**LOC100814402, Uncharacterized protein, Glycine max**

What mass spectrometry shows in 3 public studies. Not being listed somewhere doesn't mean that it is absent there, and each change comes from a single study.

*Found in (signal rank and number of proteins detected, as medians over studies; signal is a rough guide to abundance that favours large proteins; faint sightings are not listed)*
root: no. 320 of 5500 (1 study)
radicle: no. 820 of 3100 (1 study)
leaf: no. 1200 of 1900 (1 study)